Metabolites in culture medium of mouse C2C12 myotubes after 6 hours of cyclic stretch

Mouse C2C12 myoblasts were differentiated into myotubes and subjected to cyclic mechanical stretch, which mimics the loading of mature skeletal muscle. Stopping the stretch is used as a cell model of muscle disuse and atrophy. This page covers the culture medium collected after 6 hours of stretch, profiled by non-targeted gas chromatography–mass spectrometry.

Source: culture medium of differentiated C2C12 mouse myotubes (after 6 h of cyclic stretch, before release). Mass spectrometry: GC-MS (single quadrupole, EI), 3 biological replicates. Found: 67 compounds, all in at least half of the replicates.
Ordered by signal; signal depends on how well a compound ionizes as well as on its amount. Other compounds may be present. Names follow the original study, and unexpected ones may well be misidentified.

Hexose
Hexitol
Glutamine
Lactic acid
Glutamic acid
Lysine
Dehydroascorbic acid
Threonine
Isoleucine
Tyrosine
Leucine
Phenylalanine
Valine
Glycine
Sedoheptulose
Serine
2-Hydroxybutyric acid
Sugar acid
Glycerol
Dihydroxyacetone
Ethylmalonic acid
Pyruvic acid
Cystine
Ketohexose
myo-Inositol
Alanine
Methionine
MG 16:0
Stearic acid
Palmitic acid
Tryptophan
Histidine
2-Isopropylmalic acid
Aminomalonic acid
Ornithine
2-Ketoisocaproic acid
Pantothenic acid
Disaccharide
Pyridoxine
Citric acid or Isocitric acid
Hexose phosphate
Arginine or Citrulline
Malonic acid
Asparagine
Cysteine
Proline
Phosphoric acid
Aspartic acid
Benzoic acid
2-Ketoisovaleric acid
Ethanolamine
Nicotinamide
Succinic acid
2-Oxoglutaric acid
Malic acid
Methionine sulfoxide
Myristic acid or Pentadecanol
2-Hydroxy-2-methylbutyric acid
Tryptamine or Norepinephrine
Erythronic acid or Threonic acid
Heptadecanoic acid or Octadecanol
Pentitol
Putrescine
Cysteinesulfinic acid
Glyoxylic acid
Threose or Erythrose
Fumaric acid

The medium's own ingredients dominate the top: a hexose (most likely the glucose in the medium), glutamine and essential amino acids such as lysine, threonine, isoleucine and leucine. Lactic acid, which myotubes release through glycolysis, is also prominent. The list therefore reflects the whole medium, including what the cells took up and released, not the cells' own contents.